== Txndc17 – Thioredoxin domain-containing protein 17, Mus musculus (entries 1 to 193 of 387) ==

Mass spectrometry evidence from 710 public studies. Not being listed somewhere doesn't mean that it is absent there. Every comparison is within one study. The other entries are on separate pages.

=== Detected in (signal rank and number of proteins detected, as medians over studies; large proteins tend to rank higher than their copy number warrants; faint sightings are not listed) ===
- renal proximal tubule cells | no. 130 of 2000 (1 study)
- small intestine | no. 170 of 3800 (2 studies, 140 to 210)
- E0771 cells | no. 260 of 6000 (1 study)
- tear fluid | no. 130 of 1300 (2 studies, 100 to 160)
- pluripotent stem cells | no. 370 of 7000 (1 study)
- jejunum | no. 320 of 4500 (4 studies, 160 to 740)
- small cell lung cancer cells | no. 370 of 5700 (1 study)
- macrophages | no. 400 of 5500 (2 studies, 280 to 520)
- calvarial osteoblasts | no. 390 of 4800 (1 study)
- mast cells | no. 470 of 6600 (1 study)
- intestine | no. 450 of 6000 (4 studies, 95 to 1700)
- brain interstitial fluid | no. 130 of 510 (1 study)
- paw skin | no. 540 of 6900 (2 studies, 520 to 560)
- C2C12 cells | no. 510 of 6100 (2 studies, 380 to 640)
- peritoneal macrophages | no. 550 of 6800 (1 study)
- subcutaneous white adipose tissue | no. 560 of 6900 (2 studies, 310 to 810)
- kidney glomerulus | no. 640 of 8800 (1 study)
- skin | no. 360 of 2700 (3 studies, 210 to 780)
- Hoxb8-derived macrophages | no. 500 of 5100 (2 studies, 430 to 580)
- Hepa 1-6 cells | no. 570 of 6100 (2 studies, 410 to 730)
- IMG microglial cells | no. 650 of 7700 (2 studies, 580 to 720)
- Renca cells | no. 230 of 920 (1 study)
- muscle-tendon junction | no. 440 of 3400 (1 study)
- intestinal crypts | no. 480 of 4100 (1 study)
- Paneth cells | no. 530 of 4600 (1 study)
- bone marrow-derived macrophages (Mus musculus with Mycobacterium avium) | no. 370 of 2100 (1 study)
- Paneth cells (Mus musculus with Salmonella enterica) | no. 540 of 4600 (1 study)
- saliva | no. 420 of 2700 (1 study)
- C2C12 myotubes | no. 500 of 3800 (3 studies, 350 to 2500)
- CGR8 cells | no. 630 of 6000 (1 study)
- BMA3.1A7 cells | no. 610 of 5500 (1 study)
- mammary tumor cells | no. 430 of 2800 (2 studies, 260 to 600)
- neuroblastoma tumor | no. 740 of 8200 (2 studies, 600 to 890)
- nucleus pulposus | no. 540 of 4300 (1 study)
- stomach | no. 770 of 8000 (2 studies, 620 to 910)
- hepatoma cells | no. 800 of 8600 (1 study)
- gonadal white adipocytes | no. 770 of 7600 (1 study)
- femur | no. 550 of 3700 (2 studies, 330 to 760)
- kidney tubules | no. 700 of 6100 (2 studies, 520 to 880)
- pancreatic cancer cells | no. 760 of 7100 (1 study)
- adipose tissue | no. 730 of 6500 (1 study)
- bone marrow-derived macrophages | no. 550 of 3600 (11 studies, middle half 460 to 930)
- splenic red pulp macrophages | no. 780 of 6400 (1 study)
- Pfa1 cells | no. 630 of 4100 (1 study)
- immortalized bone marrow-derived macrophages | no. 650 of 4400 (5 studies, 260 to 2500)
- cardiac outflow tract | no. 780 of 6200 (1 study)
- pancreatic islets | no. 760 of 5900 (5 studies, 560 to 1900)
- spinal cord stem cell cultures | no. 870 of 7700 (1 study)
- pancreatic epithelial cells | no. 740 of 5400 (1 study)
- quadriceps muscle | no. 660 of 4200 (2 studies, 240 to 1100)
- granulosa cells | no. 580 of 3200 (1 study)
- hippocampal neurons | no. 880 of 7300 (2 studies, 450 to 1300)
- epididymal white adipose tissue | no. 720 of 4800 (5 studies, 450 to 1900)
- thymus | no. 940 of 7800 (3 studies, 880 to 2100)
- 3T3-L1 adipocytes | no. 580 of 3000 (1 study)
- bEnd.3 cells | no. 780 of 5300 (2 studies, 480 to 1100)
- AML12 cells | no. 680 of 4100 (3 studies, 630 to 1200)
- forearm bone | no. 860 of 6400 (1 study)
- tendon | no. 650 of 3600 (1 study)
- nucleus accumbens | no. 800 of 5400 (1 study)
- sciatic nerve | no. 880 of 6400 (5 studies, 470 to 1600)
- pelvis | no. 860 of 6100 (1 study)
- spleen | no. 860 of 6100 (11 studies, middle half 780 to 1400)
- BV-2 cells | no. 860 of 6000 (5 studies, 640 to 1100)
- astrocytes | no. 920 of 6800 (2 studies, 870 to 960)
- morula | no. 730 of 4300 (2 studies, 690 to 770)
- cornea (Mus musculus with Homo sapiens) | no. 320 of 830 (1 study)
- muscle stem cells | no. 870 of 5900 (2 studies, 680 to 1100)
- prostate | no. 640 of 3100 (2 studies, 580 to 700)
- 4-cell embryo | no. 700 of 3600 (2 studies, 590 to 810)
- activated splenocytes | no. 830 of 5000 (1 study)
- MII oocytes | no. 840 of 5200 (3 studies, 760 to 3100)
- peripheral nerve | no. 640 of 2900 (1 study)
- MIN6 cells | no. 880 of 5600 (2 studies, 660 to 1100)
- neural progenitor cells | no. 800 of 4600 (2 studies, 640 to 970)
- kidney | no. 830 of 4800 (24 studies, middle half 650 to 1100)
- embryonic cerebral cortex | no. 970 of 6200 (2 studies, 910 to 1000)
- cerebrospinal fluid | no. 540 of 1900 (4 studies, 410 to 900)
- microglia | no. 980 of 6000 (9 studies, middle half 700 to 1000)
- seminal vesicle | no. 300 of 560 (1 study)
- alveolar macrophages | no. 820 of 4000 (1 study)
- intestinal organoids | no. 870 of 4600 (3 studies, 510 to 2100)
- urine | no. 320 of 610 (3 studies, 180 to 550)
- T cells | no. 1000 of 6100 (3 studies, 530 to 2600)
- full-grown oocytes | no. 620 of 2200 (1 study)
- embryo | no. 1000 of 5400 (2 studies, 870 to 1200)
- RAW264.7 cells | no. 960 of 4900 (5 studies, 510 to 1600)
- ovary | no. 1200 of 6900 (2 studies, 820 to 1500)
- NIH-3T3 cells | no. 920 of 4300 (9 studies, middle half 760 to 1900)
- cecum | no. 910 of 4200 (1 study)
- natural killer cells | no. 960 of 4600 (2 studies, 810 to 1100)
- pericytes | no. 1000 of 5000 (1 study)
- embryonic stem cells | no. 1000 of 5000 (25 studies, middle half 660 to 1700)
- spinal cord macrophages | no. 1300 of 8400 (1 study)
- oocytes | no. 860 of 3600 (5 studies, 240 to 1000)
- left ventricle | no. 1000 of 4700 (6 studies, 780 to 1400)
- RIL-175 cells | no. 640 of 1900 (1 study)
- NCU10K cells | no. 880 of 3600 (1 study)
- marginal zone B cells | no. 1000 of 4900 (1 study)
- splenic marginal zone B cells | no. 1000 of 4900 (1 study)
- CD8+ T cells | no. 1200 of 6500 (14 studies, middle half 1000 to 1700)
- bone marrow | no. 760 of 2600 (4 studies, 440 to 1400)
- CD4+ T cells | no. 1200 of 5900 (8 studies, middle half 820 to 1600)
- MutuDC cells | no. 1200 of 6400 (1 study)
- gastrocnemius muscle | no. 880 of 3400 (5 studies, 500 to 1100)
- pancreas | no. 1300 of 7000 (3 studies, 1000 to 1500)
- brain endothelial cells | no. 1100 of 4900 (4 studies, 930 to 1200)
- lung adenocarcinoma cells | no. 1100 of 5500 (1 study)
- cochlea | no. 550 of 1300 (1 study)
- skin fibroblasts | no. 1100 of 5400 (1 study)
- skeletal muscle | no. 880 of 3200 (12 studies, middle half 740 to 1000)
- reprogrammed hepatocytes | no. 960 of 3800 (1 study)
- retinal progenitor cells | no. 1100 of 4700 (1 study)
- 1-cell embryo | no. 790 of 2500 (1 study)
- heart left ventricle | no. 940 of 3500 (2 studies, 810 to 1100)
- spleen T cells | no. 920 of 3300 (1 study)
- heart | no. 930 of 3400 (30 studies, middle half 720 to 1200)
- spinal cord | no. 930 of 3400 (4 studies, 610 to 2200)
- pre-B cells | no. 890 of 3000 (2 studies, 460 to 1300)
- colon | no. 940 of 3300 (12 studies, middle half 810 to 1100)
- somites | no. 1400 of 7500 (1 study)
- 8-cell embryo | no. 800 of 2400 (3 studies, 740 to 830)
- cornea | no. 520 of 1000 (2 studies, 290 to 750)
- blood plasma | no. 480 of 840 (3 studies, 480 to 520)
- iKras PDAC cells | no. 1200 of 5100 (1 study)
- gonadal white adipose tissue | no. 540 of 1000 (1 study)
- bone marrow-derived dendritic cells | no. 890 of 2900 (2 studies, 650 to 1100)
- aorta | no. 1000 of 3600 (5 studies, 490 to 1400)
- small intestine epithelium | no. 1100 of 4200 (2 studies, 550 to 1600)
- right ventricle | no. 1200 of 4800 (4 studies, 860 to 1300)
- Hoxb8 progenitor cells | no. 1200 of 4800 (1 study)
- hematopoietic stem cells | no. 1200 of 5100 (2 studies, 580 to 1800)
- 2-cell embryo | no. 730 of 1800 (2 studies, 660 to 800)
- lung neutrophils | no. 1100 of 4000 (2 studies, 990 to 1200)
- Th2 cells | no. 1500 of 7200 (1 study)
- lung | no. 1200 of 5000 (19 studies, middle half 840 to 1800)
- anterior presomitic mesoderm | no. 1500 of 7500 (1 study)
- hypothalamus | no. 1000 of 3600 (8 studies, middle half 800 to 1100)
- right atrium | no. 1300 of 5500 (1 study)
- rectus femoris muscle | no. 900 of 2700 (1 study)
- cerebral cortex | no. 1400 of 6500 (10 studies, middle half 1100 to 2500)
- sublingual gland | no. 1100 of 3900 (1 study)
- tenocytes | no. 1400 of 6200 (1 study)
- pancreatic cancer organoids | no. 1300 of 5100 (1 study)
- blastocyst | no. 1200 of 4300 (4 studies, 410 to 1600)
- calvaria | no. 1200 of 4600 (1 study)
- C2C12 myoblasts | no. 730 of 1700 (1 study)
- blood progenitor cells | no. 1600 of 8300 (1 study)
- left atrium | no. 1300 of 5500 (1 study)
- pancreatic ductal adenocarcinoma xenograft (Homo sapiens with Mus musculus) | no. 970 of 2800 (1 study)
- preMegE bone marrow progenitors | no. 1200 of 4200 (1 study)
- liver | no. 1300 of 4800 (82 studies, middle half 940 to 1800)
- soleus muscle | no. 1200 of 4200 (7 studies, 390 to 2100)
- embryonic fibroblasts | no. 1300 of 4700 (25 studies, middle half 610 to 1800)
- dorsal root ganglion | no. 1800 of 8800 (2 studies, 1300 to 2200)
- testis | no. 1400 of 5800 (6 studies, 560 to 2300)
- bone marrow-derived dendritic cells (Mus musculus with Murine coronavirus) | no. 970 of 2600 (1 study)
- posterior presomitic mesoderm | no. 1600 of 7400 (1 study)
- gastruloids | no. 1400 of 5000 (1 study)
- activated T cells | no. 930 of 2300 (1 study)
- peritoneal exudate cells | no. 1400 of 4700 (1 study)
- activated B cells | no. 1700 of 7800 (2 studies, 1200 to 2300)
- primary myoblasts | no. 1400 of 5000 (2 studies, 720 to 2100)
- intestinal epithelial cells | no. 1700 of 7300 (1 study)
- brown adipose tissue | no. 1400 of 4600 (9 studies, middle half 980 to 2100)
- striatum | no. 1300 of 4600 (6 studies, 800 to 5000)
- cardiomyocytes | no. 1300 of 3900 (2 studies, 820 to 1700)
- ileum (Mus musculus with Schistosoma mansoni) | no. 660 of 1100 (1 study)
- neocortex | no. 1500 of 5100 (1 study)
- liver-recruited macrophages | no. 1400 of 4600 (1 study)
- cortical neurons | no. 1500 of 5200 (8 studies, middle half 1100 to 2400)
- ileum | no. 1200 of 3600 (2 studies, 620 to 1800)
- Neuro-2a cells | no. 1500 of 5200 (4 studies, 1100 to 2200)
- colon epithelial cells | no. 1600 of 5800 (2 studies, 900 to 2200)
- visceral adipose tissue | no. 1600 of 6300 (2 studies, 1400 to 1900)
- preCFU-E bone marrow progenitors | no. 1400 of 4400 (1 study)
- Hoxb8-derived neutrophils | no. 1300 of 3900 (1 study)
- spermatogonia | no. 1600 of 5900 (2 studies, 1500 to 1700)
- kidney cortex | no. 870 of 1700 (2 studies, 600 to 1100)
- hippocampus | no. 1400 of 4500 (30 studies, middle half 1100 to 1800)
- peritoneal mast cells | no. 1400 of 4700 (1 study)
- cytotoxic T cells | no. 1700 of 6600 (5 studies, 1200 to 1800)
- splenic CD4+ T cells | no. 870 of 1700 (1 study)
- preosteoclasts | no. 1600 of 5600 (1 study)
- leukemia stem cells | no. 1600 of 6100 (2 studies, 1600 to 1700)
- CT26 cells | no. 980 of 2100 (1 study)
- glomeruli | no. 2100 of 9700 (1 study)
- γδT17 cells | no. 1700 of 6100 (1 study)
- circle of Willis | no. 1400 of 4000 (1 study)
- forepaw | no. 1300 of 3500 (1 study)
- cerebellum | no. 1300 of 3600 (9 studies, middle half 1200 to 1800)
- LSK hematopoietic stem and progenitor cells | no. 860 of 1500 (1 study)
- primary hepatocytes | no. 1500 of 4900 (2 studies, 780 to 2300)